Title: NADH:ubiquinone reductase (non-electrogenic) (B1088C09.41-1) in Oryza sativa [A0A0P0V9U9]

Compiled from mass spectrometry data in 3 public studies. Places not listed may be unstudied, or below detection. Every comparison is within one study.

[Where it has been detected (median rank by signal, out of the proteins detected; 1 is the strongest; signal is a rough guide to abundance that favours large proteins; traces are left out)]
- leaf — #2300 of 7700 (2 studies, 2300 to 2400)
- seedling — #2100 of 4200 (1 study)
- seed — #3800 of 6000 (1 study)

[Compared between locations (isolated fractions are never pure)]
- Oryza sativa; seed vs leaf: 2.3× lower (n=3)